Proteome of mouse MC3T3 osteoprogenitor cells during early osteogenic differentiation (1 to 160 of 481)

MC3T3 cells are a mouse calvaria-derived preosteoblast line that can be pushed toward mature osteoblasts with ascorbic acid and beta-glycerophosphate. Here whole-cell lysates were pooled from undifferentiated cells and from cells differentiated for three days, with or without recombinant galectin-3. Galectin-3 is a beta-galactoside-binding lectin that, once outside the cell, is thought to hold back osteoblast differentiation.

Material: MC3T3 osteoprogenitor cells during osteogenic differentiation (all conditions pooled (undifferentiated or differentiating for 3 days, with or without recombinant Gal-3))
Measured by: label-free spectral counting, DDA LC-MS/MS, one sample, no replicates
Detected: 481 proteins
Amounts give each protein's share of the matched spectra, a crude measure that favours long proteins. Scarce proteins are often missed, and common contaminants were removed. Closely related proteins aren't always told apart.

| Gene | Share (%) |
| --- | --- |
| Ahnak | 4.2 |
| Vim | 3.7 |
| Plec | 3.3 |
| Actb | 2.2 |
| Anxa1 | 2.2 |
| Flna | 2.1 |
| Lmna | 2 |
| Myh9 | 1.9 |
| Pkm | 1.6 |
| Anxa2 | 1.4 |
| Cald1 | 1.3 |
| H1-2 | 1.3 |
| Tpm3-rs7 | 1.2 |
| H2bc18 | 1.2 |
| Gapdh | 1.2 |
| Hist2h2aa1 | 1.1 |
| Hspa8 | 1.1 |
| Hsp90ab1 | 0.96 |
| Tubb5 | 0.93 |
| Eef2 | 0.92 |
| Vcp | 0.88 |
| Anxa5 | 0.87 |
| Aldoa | 0.85 |
| Tuba1b | 0.84 |
| Pgam1 | 0.78 |
| Hspa5 | 0.78 |
| Cfl1 | 0.73 |
| Pdia3 | 0.73 |
| Hsp90b1 | 0.72 |
| Hspd1 | 0.71 |
| Gsn | 0.68 |
| Eno1 | 0.68 |
| Eef1a1 | 0.65 |
| Tpm4 | 0.63 |
| H4c1 | 0.61 |
| Msn | 0.6 |
| Ncl | 0.6 |
| Atp5f1a | 0.59 |
| H3c1 | 0.59 |
| P4hb | 0.58 |
| H1-5 | 0.57 |
| Lgals1 | 0.54 |
| Tpm1 | 0.53 |
| Pgk1 | 0.51 |
| Calu | 0.5 |
| Atp5f1b | 0.5 |
| Hnrnpu | 0.49 |
| Tpi1 | 0.48 |
| Serpinh1 | 0.48 |
| Ywhaz | 0.47 |
| Ptma | 0.45 |
| Hnrnpa2b1 | 0.43 |
| Sod1 | 0.42 |
| Npm1 | 0.41 |
| Flnc | 0.4 |
| Lrp1 | 0.39 |
| Nme2 | 0.39 |
| Ppia | 0.38 |
| Mdh2 | 0.36 |
| H1-4 | 0.35 |
| Eef1g | 0.35 |
| Marcks | 0.34 |
| Ptms | 0.34 |
| Hspa9 | 0.34 |
| Map4 | 0.33 |
| H2ac4 | 0.33 |
| Dpysl2 | 0.33 |
| Hnrnpa1 | 0.32 |
| Rpl6 | 0.31 |
| H1-3 | 0.31 |
| S100a4 | 0.3 |
| Capg | 0.3 |
| Tln1 | 0.3 |
| Rpl13 | 0.3 |
| Calr | 0.29 |
| Hnrnpm | 0.29 |
| Ldha | 0.29 |
| Hmgb1 | 0.29 |
| Tkt | 0.29 |
| Rpl24 | 0.29 |
| Rpl7a | 0.28 |
| Actn4 | 0.28 |
| Anxa4 | 0.27 |
| Flnb | 0.26 |
| Vcl | 0.26 |
| Srsf1 | 0.25 |
| Eef1d | 0.25 |
| Stip1 | 0.25 |
| Arhgdia | 0.24 |
| Tpm2 | 0.24 |
| Rps19 | 0.24 |
| Rpl19 | 0.24 |
| Myl6 | 0.24 |
| Aldh2 | 0.24 |
| Septin9 | 0.24 |
| Rpl18 | 0.22 |
| Rpl4 | 0.22 |
| Serbp1 | 0.22 |
| Rps3a | 0.22 |
| Rpl8 | 0.22 |
| Rps11 | 0.22 |
| Hmga2 | 0.22 |
| Ywhag | 0.21 |
| Cnbp | 0.2 |
| Calm1 | 0.2 |
| Prdx1 | 0.2 |
| Eif4b | 0.2 |
| Pa2g4 | 0.19 |
| Pdia6 | 0.19 |
| Vars1 | 0.19 |
| Canx | 0.19 |
| Hspe1 | 0.19 |
| Hdgf | 0.18 |
| Gm6793 | 0.18 |
| Rpl29 | 0.18 |
| Rps5 | 0.18 |
| Eif3a | 0.17 |
| Rplp2 | 0.17 |
| Phb1 | 0.17 |
| Tmpo | 0.17 |
| Eef1b | 0.17 |
| Col1a1 | 0.17 |
| Rpl7 | 0.17 |
| Rps3 | 0.17 |
| Pcbp1 | 0.17 |
| Epb41l2 | 0.17 |
| Lgals3 | 0.17 |
| Ywhaq | 0.17 |
| Rpsa | 0.17 |
| Hnrnpk | 0.16 |
| Stmn1 | 0.16 |
| Rps12 | 0.16 |
| Vat1 | 0.16 |
| H2az1 | 0.16 |
| Acta1 | 0.16 |
| Rps7 | 0.16 |
| Slc25a4 | 0.16 |
| Rps4x | 0.16 |
| Rps27a | 0.15 |
| Uap1l1 | 0.15 |
| Rps28 | 0.15 |
| Cct5 | 0.15 |
| Snd1 | 0.15 |
| Rpn1 | 0.15 |
| Rpl23a | 0.15 |
| Eif4h | 0.15 |
| Phgdh | 0.15 |
| Cs | 0.15 |
| Cct8 | 0.15 |
| Hnrnpd | 0.15 |
| Rpl12 | 0.15 |
| Lima1 | 0.14 |
| Rpl27a | 0.14 |
| Ganab | 0.14 |
| Cltc | 0.14 |
| Cavin1 | 0.14 |
| Rtn4 | 0.14 |
| Aco2 | 0.14 |
| Rrbp1 | 0.14 |
| Cct4 | 0.13 |

Cytoskeletal and scaffold proteins dominate the top of the list, including vimentin, plectin, AHNAK, filamin A, non-muscle myosin-9, caldesmon and several tropomyosins, which is typical of fibroblast-like mesenchymal cells. Endoplasmic reticulum folding machinery is also prominent, among it BiP, endoplasmin, protein disulfide-isomerases and the collagen chaperone Serpin H1, in keeping with cells that secrete matrix. Because the conditions were pooled, the list describes the cell type in general rather than any single differentiation state.